# NP_001335901.1 (trifunctional enzyme subunit beta, mitochondrial) in Sus scrofa

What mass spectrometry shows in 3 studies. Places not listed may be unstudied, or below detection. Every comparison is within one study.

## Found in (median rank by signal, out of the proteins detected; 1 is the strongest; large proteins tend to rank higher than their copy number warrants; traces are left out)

• heart — rank 76 of 1300 (2 studies, 64 to 87)
• skeletal muscle (thigh) — rank 110 of 1700 (1 study)
• skeletal muscle (upper arm) — rank 110 of 1600 (1 study)
• skeletal muscle — rank 190 of 1800 (2 studies, 140 to 240)
• biceps femoris muscle — rank 190 of 910 (1 study)
• triceps brachii muscle — rank 200 of 950 (1 study)
• muscle satellite cells — rank 780 of 2700 (1 study)

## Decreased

• DMD exon 52 deletion vs wild type, younger than 1 week, in skeletal muscle of domestic pigs: 2.4x (n=4)